Title: Actin-like 11 (Actl11) in Rattus norvegicus

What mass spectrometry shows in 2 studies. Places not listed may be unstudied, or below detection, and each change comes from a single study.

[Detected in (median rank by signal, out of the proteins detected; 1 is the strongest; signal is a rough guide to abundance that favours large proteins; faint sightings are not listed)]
  testis	no. 1900 of 5600 (1 study)
  spermatids	no. 1800 of 4200 (1 study)
  spermatocytes	no. 2300 of 4300 (1 study)

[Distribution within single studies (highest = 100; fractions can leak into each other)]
  testis 100